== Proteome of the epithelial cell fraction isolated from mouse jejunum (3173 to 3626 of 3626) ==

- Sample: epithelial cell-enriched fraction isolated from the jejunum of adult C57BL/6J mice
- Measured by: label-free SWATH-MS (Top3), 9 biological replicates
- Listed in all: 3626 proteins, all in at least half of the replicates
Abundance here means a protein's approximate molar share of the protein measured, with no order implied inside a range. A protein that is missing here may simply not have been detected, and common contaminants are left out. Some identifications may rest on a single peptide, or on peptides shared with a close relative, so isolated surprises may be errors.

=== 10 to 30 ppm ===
Protein AATF (Aatf); Adhesion G-protein coupled receptor G7 (Adgrg7); All-trans-retinol dehydrogenase [NAD(+)] ADH7 (Adh7); Adipose-secreted signaling protein (Adissp); 2-aminoethanethiol dioxygenase (Ado); AF4/FMR2 family member 1 (Aff1); Mitochondrial inner membrane m-AAA protease component AFG3L1 (Afg3l1); Guanidino acid hydrolase, mitochondrial (Agmat); Activator of 90 kDa heat shock protein ATPase homolog 2 (Ahsa2); Adenylate kinase isoenzyme 1 (Ak1); 1,5-anhydro-D-fructose reductase (Akr1e2); Alpha-aminoadipic semialdehyde dehydrogenase (Aldh7a1); RNA demethylase ALKBH5 (Alkbh5); E3 ubiquitin-protein ligase AMFR (Amfr).
Serine/threonine-protein phosphatase 6 regulatory ankyrin repeat subunit A (Ankrd28); Anillin (Anln); Beta-2-glycoprotein 1 (Apoh); ADP-ribosylation factor GTPase-activating protein 1 (Arfgap1); Rho guanine nucleotide exchange factor 7 (Arhgef7); E3 ubiquitin-protein ligase ARIH1 (Arih1); Armadillo repeat-containing protein 1 (Armc1); Tether containing UBX domain for GLUT4 (Aspscr1); Calcium-transporting ATPase type 2C member 1 (Atp2c1); Probable phospholipid-transporting ATPase IIA (Atp9a); Ataxin-2 (Atxn2); BRISC and BRCA1-A complex member 1 (Babam1); BRISC and BRCA1-A complex member 2 (Babam2); BAG family molecular chaperone regulator 2 (Bag2).
Breast carcinoma-amplified sequence 1 homolog (Bcas1); Bcl-2-like protein 13 (Bcl2l13); BH3-interacting domain death agonist (Bid); Calbindin (Calb1); Caveolin-2 (Cav2); Core-binding factor subunit beta (Cbfb); Coiled-coil and C2 domain-containing protein 1A (Cc2d1a); Coiled-coil domain-containing protein 86 (Ccdc86); Copper chaperone for superoxide dismutase (Ccs); CD44 antigen (Cd44); Leukocyte surface antigen CD47 (Cd47); CD63 antigen (Cd63); CD81 antigen (Cd81); CD9 antigen (Cd9).
Translation initiation factor eIF2 assembly protein (Cdc123); Cyclin-dependent kinase 5 (Cdk5); Cyclin-dependent kinase 9 (Cdk9); Chromatin assembly factor 1 subunit B (Chaf1b); Charged multivesicular body protein 5 (Chmp5); Cytoskeleton-associated protein 2 (Ckap2); Calcium-activated chloride channel regulator 2 (Clca2); Methylosome subunit pICln (Clns1a); Mitochondrial disaggregase (Clpb); COX assembly mitochondrial protein homolog (Cmc1); COX assembly mitochondrial protein 2 homolog (Cmc2); CCR4-NOT transcription complex subunit 9 (Cnot9); Conserved oligomeric Golgi complex subunit 6 (Cog6); COMM domain-containing protein 1 (Commd1).
COMM domain-containing protein 6 (Commd6); Cytochrome c oxidase subunit 7A2-like, mitochondrial (Cox7a2l); Carboxypeptidase E (Cpe); Cysteine-rich protein 2 (Crip2); Cullin-4B (Cul4b); Pre-mRNA-splicing factor CWC22 homolog (Cwc22); Dystroglycan 1 (Dag1); DDB1- and CUL4-associated factor 7 (Dcaf7); DDB1- and CUL4-associated factor 8 (Dcaf8); DENN domain-containing protein 10 (Dennd10); Dihydroorotate dehydrogenase (quinone), mitochondrial (Dhodh); ATP synthase subunit s, mitochondrial (Dmac2l); Scavenger receptor cysteine-rich domain-containing protein DMBT1 (Dmbt1); Eosinophil cationic protein 1 (Ear1).
Translation initiation factor eIF2B subunit alpha (Eif2b1); Translation initiation factor eIF2B subunit delta (Eif2b4); Eukaryotic translation initiation factor 4E type 2 (Eif4e2); EARP and GARP complex-interacting protein 1 (Eipr1); ER membrane protein complex subunit 3 (Emc3); Protein 4.1 (Epb41); Epidermal growth factor receptor substrate 15-like 1 (Eps15l1); GTPase Era, mitochondrial (Eral1); 3'-5' exoribonuclease 1 (Eri1); Exocyst complex component 3 (Exoc3); Exosome complex component 10 (Exosc10); Exosome complex component RRP40 (Exosc3); Exosome complex component RRP41 (Exosc4); Exosome complex exonuclease RRP42 (Exosc7).
Fatty acid-binding protein, heart (Fabp3); Fatty acid desaturase 3 (Fads3); Protein FAM107B (Fam107b); FYVE, RhoGEF and PH domain-containing protein 5 (Fgd5); Fucose mutarotase (Fuom); GA-binding protein alpha chain (Gabpa); N-acetylgalactosamine-6-sulfatase (Galns); Polypeptide N-acetylgalactosaminyltransferase 2 (Galnt2); Golgi to ER traffic protein 4 homolog (Get4); ADP-ribosylation factor-binding protein GGA1 (Gga1); Appetite-regulating hormone (Ghrl); Gastric inhibitory polypeptide (Gip); ARF GTPase-activating protein GIT1 (Git1); GMP reductase 2 (Gmpr2).
Bifunctional UDP-N-acetylglucosamine 2-epimerase/N-acetylmannosamine kinase (Gne); GPI-anchor transamidase component GPAA1 (Gpaa1); Glycogen synthase kinase-3 alpha (Gsk3a); Glutathione S-transferase theta-1 (Gstt1); General transcription factor IIF subunit 1 (Gtf2f1); General transcription factor IIF subunit 2 (Gtf2f2); Glycogenin-1 (Gyg1); Glycogen [starch] synthase, muscle (Gys1); Histone H3.2 (H3c2); HCLS1-associated protein X-1 (Hax1); Protein deacetylase HDAC6 (Hdac6); Haloacid dehalogenase-like hydrolase domain-containing protein 2 (Hdhd2); Probable E3 ubiquitin-protein ligase HERC4 (Herc4); Protein HEXIM1 (Hexim1).
Porphobilinogen deaminase (Hmbs); Non-histone chromosomal protein HMG-14 (Hmgn1); Integrator complex subunit 11 (Ints11); Integrator complex subunit 13 (IntS13); Importin-8 (Ipo8); Interferon regulatory factor 2-binding protein 1 (Irf2bp1); Isochorismatase domain-containing protein 2B (Isoc2b); Lysine-specific demethylase 2A (Kdm2a); Kinesin-like protein KIF11 (Kif11); Kinesin light chain 1 (Klc1); Laminin subunit alpha-2 (Lama2); LIM domain kinase 2 (Limk2); Leucine-rich repeat and immunoglobulin-like domain-containing nogo receptor-interacting protein 1 (Lingo1); Lysosomal acid lipase/cholesteryl ester hydrolase (Lipa).
Protein LSM14 homolog A (Lsm14a); m-AAA protease-interacting protein 1, mitochondrial (Maip1); Dual specificity mitogen-activated protein kinase kinase 3 (Map2k3); Mitogen-activated protein kinase 14 (Mapk14); Protein max (Max); Methyl-CpG-binding domain protein 2 (Mbd2); Malonyl-CoA-acyl carrier protein transacylase, mitochondrial (Mcat); Mitochondrial intermediate peptidase (Mipep); Protein MON2 homolog (Mon2); MORF4 family-associated protein 1 (Mrfap1); MRG/MORF4L-binding protein (Mrgbp); Large ribosomal subunit protein uL10m (Mrpl10); Large ribosomal subunit protein mL48 (Mrpl48); Myocardin-related transcription factor B (Mrtfb).
Protein misato homolog 1 (Msto1); Cytochrome c oxidase subunit 1 (Mtco1); Phosphatidylinositol-3,5-bisphosphate 3-phosphatase MTMR2 (Mtmr2); Musculoskeletal embryonic nuclear protein 1 (Mustn1); N-alpha-acetyltransferase 20 (Naa20); Arylamine N-acetyltransferase 2 (Nat2); NADH dehydrogenase [ubiquinone] 1 alpha subcomplex assembly factor 2 (Ndufaf2); NADH dehydrogenase [ubiquinone] 1 alpha subcomplex assembly factor 3 (Ndufaf3); Protein arginine methyltransferase NDUFAF7, mitochondrial (Ndufaf7); Serine/threonine-protein kinase Nek7 (Nek7); Nuclear factor NF-kappa-B p100 subunit (Nfkb2); Notchless protein homolog 1 (Nle1); 60S ribosomal export protein NMD3 (Nmd3); Nucleolar protein 4-like (Nol4l).
Nucleolar protein 16 (Nop16); Cytosolic purine 5'-nucleotidase (Nt5c2); Cytosolic 5'-nucleotidase 3A (Nt5c3a); Cytosolic Fe-S cluster assembly factor NUBP1 (Nubp1); Uridine diphosphate glucose pyrophosphatase NUDT14 (Nudt14); Peroxisomal coenzyme A diphosphatase NUDT7 (Nudt7); ADP-ribose glycohydrolase OARD1 (Oard1); 2'-5'-oligoadenylate synthase-like protein 1 (Oasl1); Ig kappa chain V-IV region S107B (P01680); Calmodulin regulator protein PCP4 (Pcp4); Proprotein convertase subtilisin/kexin type 9 (Pcsk9); Choline-phosphate cytidylyltransferase A (Pcyt1a); Sister chromatid cohesion protein PDS5 homolog B (Pds5b); Protein pelota homolog (Pelo).
Peroxisomal membrane protein 11B (Pex11b); Phosphatidylinositol 5-phosphate 4-kinase type-2 gamma (Pip4k2c); Phosphatidylserine decarboxylase proenzyme, mitochondrial (Pisd); PITH domain-containing protein 1 (Pithd1); Plakophilin-1 (Pkp1); Procollagen-lysine,2-oxoglutarate 5-dioxygenase 1 (Plod1); Procollagen-lysine,2-oxoglutarate 5-dioxygenase 2 (Plod2); Phosphomevalonate kinase (Pmvk); Proteasome maturation protein (Pomp); Peptidyl-prolyl cis-trans isomerase-like 3 (Ppil3); Phostensin (Ppp1r18); Serine/threonine-protein phosphatase 2A 56 kDa regulatory subunit epsilon isoform (Ppp2r5e); Calcineurin subunit B type 1 (Ppp3r1); Lysosomal thioesterase PPT2 (Ppt2).
DNA primase small subunit (Prim1); cAMP-dependent protein kinase catalytic subunit beta (Prkacb); Protein PRRC2A (Prrc2a); Serine protease 23 (Prss23); Prostaglandin F2 receptor negative regulator (Ptgfrn); Focal adhesion kinase 1 (Ptk2); Tyrosine-protein phosphatase non-receptor type 2 (Ptpn2); Receptor-type tyrosine-protein phosphatase H (Ptprh); UPF0235 protein C15orf40 homolog (Q9CRC3); UPF0449 protein C19orf25 homolog (Q9D7E4); Ras-related C3 botulinum toxin substrate 2 (Rac2); Serine hydrolase RBBP9 (Rbbp9); RNA-binding protein 7 (Rbm7); RNA-binding motif protein, X chromosome (Rbmx).
RNA-binding protein with multiple splicing (Rbpms); Retinol dehydrogenase 13 (Rdh13); Mitochondrial Rho GTPase 1 (Rhot1); Chaperone Ric-8A (Ric8a); E3 ubiquitin-protein ligase RING2 (Rnf2); Rho-associated protein kinase 1 (Rock1); Ribosomal protein S6 kinase alpha-4 (Rps6ka4); NAD(P)H oxidoreductase RTN4IP1, mitochondrial (Rtn4ip1); Scaffold attachment factor B2 (Safb2); SAP30-binding protein (Sap30bp); Small COPII coat GTPase SAR1A (Sar1a); SR-related and CTD-associated factor 8 (Scaf8); Secretin (Sct); Stromal cell-derived factor 2 (Sdf2).
SEC14-like protein 2 (Sec14l2); Protein transport protein Sec61 subunit gamma (Sec61g); Sentrin-specific protease 3 (Senp3); Septin-8 (Septin8); SH3 domain-binding glutamic acid-rich-like protein 2 (Sh3bgrl2); Endophilin-B2 (Sh3glb2); NAD-dependent protein deacetylase sirtuin-2 (Sirt2); Solute carrier family 13 member 2 (Slc13a2); Sodium-coupled neutral amino acid symporter 2 (Slc38a2); Zinc transporter SLC39A7 (Slc39a7); Choline transporter-like protein 2 (Slc44a2); Sodium bicarbonate cotransporter 3 (Slc4a7); Large neutral amino acids transporter small subunit 2 (Slc7a8); Protein-lysine N-trimethyltransferase SMYD5 (Smyd5).
Vacuolar-sorting protein SNF8 (Snf8); Sorting nexin-27 (Snx27); Serine protease inhibitor Kazal-type 4 (Spink4); Serine/arginine-rich splicing factor 4 (Srsf4); RNA polymerase II subunit A C-terminal domain phosphatase SSU72 (Ssu72); Type 2 lactosamine alpha-2,3-sialyltransferase (St3gal6); STAM-binding protein (Stambp); Signal transducer and activator of transcription 3 (Stat3); STE20/SPS1-related proline-alanine-rich protein kinase (Stk39); Sulfotransferase 1C2 (Sult1c2); Peroxynitrite isomerase THAP4 (Thap4); THAP domain-containing protein 7 (Thap7); Mitochondrial import inner membrane translocase subunit Tim17-A (Timm17a); Mitochondrial import inner membrane translocase subunit Tim29 (Timm29).
TIP41-like protein (Tiprl); Transmembrane 4 L6 family member 20 (Tm4sf20); Transmembrane and ubiquitin-like domain-containing protein 1 (Tmub1); EKC/KEOPS complex subunit Tp53rkb (Tp53rkb); E3 ubiquitin-protein ligase TRIM47 (Trim47); Telomerase RNA component interacting RNase (Trir); TSC22 domain family protein 1 (Tsc22d1); Tetratricopeptide repeat protein 1 (Ttc1); Titin (Ttn); Tubulin alpha chain-like 3 (Tubal3); Tubulin beta-2A chain (Tubb2a); Tubulin beta-2B chain (Tubb2b); Ubiquitin-associated domain-containing protein 2 (Ubac2); Small subunit processome component 20 homolog (Utp20).
Something about silencing protein 10 (Utp3); Protein VAC14 homolog (Vac14); Vesicle-associated membrane protein 7 (Vamp7); Valine--tRNA ligase, mitochondrial (Vars2); VPS35 endosomal protein-sorting factor-like (Vps35l); WW domain-binding protein 4 (Wbp4); WD repeat-containing protein 26 (Wdr26); Pre-mRNA-splicing factor SYF1 (Xab2); Zinc finger and BTB domain-containing protein 7A (Zbtb7a); DBF4-type zinc finger-containing protein 2 homolog (Zdbf2); AN1-type zinc finger protein 6 (Zfand6); Cytoplasmic 60S subunit biogenesis factor ZNF622 (Znf622).

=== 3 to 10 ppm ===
AP2-associated protein kinase 1 (Aak1); Actin-related protein 10 (Actr10); Disintegrin and metalloproteinase domain-containing protein 9 (Adam9); Allograft inflammatory factor 1-like (Aif1l); Proline-rich AKT1 substrate 1 (Akt1s1); Retinaldehyde dehydrogenase 3 (Aldh1a3); Serine/threonine-protein kinase A-Raf (Araf); Rho GTPase-activating protein 18 (Arhgap18); Renin receptor (Atp6ap2); Aurora kinase B (Aurkb); BRI3-binding protein (Bri3bp); Adenylyl cyclase-associated protein 2 (Cap2); Coiled-coil domain-containing protein 50 (Ccdc50).
Coiled-coil domain-containing protein 6 (Ccdc6); Cholecystokinin (Cck); Cadherin-2 (Cdh2); Cyclin-dependent kinase inhibitor 1B (Cdkn1b); Serine/threonine-protein kinase Chk1 (Chek1); Cytosolic iron-sulfur assembly component 2A (Ciao2a); Cyclin-dependent kinases regulatory subunit 1 (Cks1b); CAP-Gly domain-containing linker protein 1 (Clip1); Lipid scramblase CLPTM1L (Clptm1l); CCR4-NOT transcription complex subunit 10 (Cnot10); CCR4-NOT transcription complex subunit 11 (Cnot11); CCR4-NOT transcription complex subunit 3 (Cnot3); Conserved oligomeric Golgi complex subunit 5 (Cog5).
Collagen alpha-1(II) chain (Col2a1); Collagen alpha-3(IV) chain (Col4a3); COMM domain-containing protein 5 (Commd5); Crooked neck-like protein 1 (Crnkl1); Cysteine sulfinic acid decarboxylase (Csad); CTP synthase 2 (Ctps2); Cullin-2 (Cul2); Cytochrome P450 20A1 (Cyp20a1); D-2-hydroxyglutarate dehydrogenase, mitochondrial (D2hgdh); Death-associated protein 1 (Dap); dCTP pyrophosphatase 1 (Dctpp1); ATP-dependent DNA/RNA helicase DHX36 (Dhx36); Dimethyladenosine transferase (Dimt1).
Disks large-associated protein 5 (Dlgap5); DNA methyltransferase 1-associated protein 1 (Dmap1); Dynein axonemal assembly factor 5 (Dnaaf5); DnaJ homolog subfamily C member 2 (Dnajc2); 2-(3-amino-3-carboxypropyl)histidine synthase subunit 2 (Dph2); Epidermal growth factor receptor (Egfr); Translation initiation factor eIF2B subunit beta (Eif2b2); Elongator complex protein 3 (Elp3); Epidermal growth factor receptor substrate 15 (Eps15); Exocyst complex component 5 (Exoc5); Coagulation factor XIII A chain (F13a1); L-fucose kinase (Fcsk); Fibroblast growth factor-binding protein 1 (Fgfbp1).
Peptidyl-prolyl cis-trans isomerase FKBP9 (Fkbp9); Formin-binding protein 1-like (Fnbp1l); FUN14 domain-containing protein 2 (Fundc2); RNA-binding protein FXR2 (Fxr2); 1,4-alpha-glucan-branching enzyme (Gbe1); Guanylate-binding protein 2 (Gbp2); GTPase IMAP family member 4 (Gimap4); GTPase IMAP family member GIMD1 (Gimd1); G patch domain-containing protein 8 (Gpatch8); Growth factor receptor-bound protein 7 (Grb7); Transcription initiation factor IIA subunit 1 (Gtf2a1); Guanylate cyclase soluble subunit beta-1 (Gucy1b1); Histone H2AX (H2ax).
Histidine--tRNA ligase, mitochondrial (Hars2); HEAT repeat-containing protein 3 (Heatr3); E3 ubiquitin-protein ligase HECTD1 (Hectd1); Lymphocyte-specific helicase (Hells); Histone PARylation factor 1 (Hpf1); NF-kappa-B essential modulator (Ikbkg); Integrin-linked kinase-associated serine/threonine phosphatase 2C (Ilkap); U3 small nucleolar ribonucleoprotein protein IMP4 (Imp4); Kinesin-like protein KIF13A (Kif13a); LanC-like protein 2 (Lancl2); DNA ligase 3 (Lig3); Protein LSM14 homolog B (Lsm14b); Latent-transforming growth factor beta-binding protein 4 (Ltbp4).
Ly6/PLAUR domain-containing protein 8 (Lypd8); Microtubule-actin cross-linking factor 1, isoforms 1/2/3/4 (Macf1); Melanoma-associated antigen D1 (Maged1); Microtubule-associated protein 1S (Map1s); MARCKS-related protein (Marcksl1); 7SK snRNA methylphosphate capping enzyme (Mepce); eEF1A lysine and N-terminal methyltransferase (Mettl13); Microfibrillar-associated protein 2 (Mfap2); Multiple inositol polyphosphate phosphatase 1 (Minpp1); MMS19 nucleotide excision repair protein homolog (Mms19); Large ribosomal subunit protein uL24m (Mrpl24); Large ribosomal subunit protein bL34m (Mrpl34); Small ribosomal subunit protein mS25 (Mrps25).
Metastasis-associated protein MTA1 (Mta1); Murinoglobulin-1 (Mug1); Myosin regulatory light chain 10 (Myl10); N-alpha-acetyltransferase 30 (Naa30); N-alpha-acetyltransferase 40 (Naa40); Negative elongation factor B (Nelfb); Nuclear transcription factor Y subunit gamma (Nfyc); Nucleolar protein 14 (Nop14); Nuclear receptor-binding protein (Nrbp1); Oxysterol-binding protein-related protein 9 (Osbpl9); Probable proline--tRNA ligase, mitochondrial (Pars2); PRKC apoptosis WT1 regulator protein (Pawr); Lymphokine-activated killer T-cell-originated protein kinase (Pbk).
ProSAAS (Pcsk1n); Prenylcysteine oxidase 1-like (Pcyox1l); Programmed cell death protein 2 (Pdcd2); Pleckstrin homology-like domain family B member 2 (Phldb2); Phosphatidylinositol 3-kinase regulatory subunit alpha (Pik3r1); RNA-binding protein PNO1 (Pno1); Protein O-glucosyltransferase 2 (Poglut2); DNA-directed RNA polymerase II subunit RPB9 (Polr2i); Peptidyl-prolyl cis-trans isomerase E (Ppie); Nuclear inhibitor of protein phosphatase 1 (Ppp1r8); Serine/threonine-protein phosphatase 2B catalytic subunit beta isoform (Ppp3cb); cGMP-dependent protein kinase 2 (Prkg2); Protein PRRC2B (Prrc2b).
N-acetyltaurine hydrolase (Pter); Uncharacterized protein C11orf98 homolog (Q9D937); Queuine tRNA-ribosyltransferase accessory subunit 2 (Qtrt2); Rab GTPase-binding effector protein 2 (Rabep2); Geranylgeranyl transferase type-2 subunit beta (Rabggtb); Retinoblastoma-binding protein 5 (Rbbp5); Ribosomal oxygenase 2 (Riox2); RNA polymerase II-associated protein 3 (Rpap3); Large ribosomal subunit protein eL37 (Rpl37); Protein S100-G (S100g); Secretory carrier-associated membrane protein 1 (Scamp1); SCY1-like protein 2 (Scyl2); Vesicle transport protein SFT2B (Sft2d2).
SH2 domain-containing protein 4A (Sh2d4a); Nucleotide exchange factor SIL1 (Sil1); Paired amphipathic helix protein Sin3a (Sin3a); Neutral amino acid transporter A (Slc1a4); Solute carrier family 22 member 16 (Slc22a16); Sulfate transporter (Slc26a2); SNARE-associated protein Snapin (Snapin); Sphingosine kinase 2 (Sphk2); Steroid receptor RNA activator 1 (Sra1); Signal recognition particle 19 kDa protein (Srp19); Somatostatin (Sst); StAR-related lipid transfer protein 4 (Stard4); Serine/threonine-protein kinase 24 (Stk24).
Antigen peptide transporter 1 (Tap1); TBC1 domain family member 13 (Tbc1d13); Testis-expressed protein 10 (Tex10); Tuftelin-interacting protein 11 (Tfip11); Thymocyte nuclear protein 1 (Thyn1); Fructose-2,6-bisphosphatase TIGAR (Tigar); Transducin-like enhancer protein 3 (Tle3); Transmembrane protein 263 (Tmem263); Thymosin beta-10 (Tmsb10); Tensin-3 (Tns3); TOX high mobility group box family member 4 (Tox4); EKC/KEOPS complex subunit Tprkb (Tprkb); Tetraspanin-31 (Tspan31).
Tubulin beta-3 chain (Tubb3); Ubiquitin-conjugating enzyme E2 H (Ube2h); Ubiquitin-conjugating enzyme E2 variant 2 (Ube2v2); E3 ubiquitin-protein ligase UHRF1 (Uhrf1); Vacuolar protein-sorting-associated protein 36 (Vps36); Vacuolar protein sorting-associated protein 51 homolog (Vps51); WASH complex subunit 4 (Washc4); WD repeat-containing protein 11 (Wdr11); WD repeat-containing protein 46 (Wdr46); WD repeat-containing protein 75 (Wdr75); YLP motif-containing protein 1 (Ylpm1); YTH domain-containing family protein 2 (Ythdf2); Zinc finger protein 22 (Znf22).
Zinc finger protein 593 (Znf593); Centromere/kinetochore protein zw10 homolog (Zw10); Outer kinetochore KNL1 complex subunit ZWINT (Zwint).

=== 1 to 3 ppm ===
BRISC complex subunit Abraxas 2 (Abraxas2); RAC-alpha serine/threonine-protein kinase (Akt1); DCC-interacting protein 13-alpha (Appl1); Calcium/calmodulin-dependent protein kinase type 1 (Camk1); Cyclin-dependent kinase 2 (Cdk2); Dystrophin (Dmd); Glutamine amidotransferase-like class 1 domain-containing protein 1 (Gatd1); H-2 class II histocompatibility antigen, A beta chain (H2-Ab1); Alpha-mannosidase 2C1 (Man2c1); MAP7 domain-containing protein 1 (Map7d1); Methylsterol monooxygenase 1 (Msmo1); PHD finger protein 6 (Phf6); Peptidyl-prolyl cis-trans isomerase C (Ppic); Short coiled-coil protein (Scoc); Tropomodulin-1 (Tmod1).

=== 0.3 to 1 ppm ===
Microfibril-associated glycoprotein 4 (Mfap4); DNA primase large subunit (Prim2); Trafficking protein particle complex subunit 4 (Trappc4).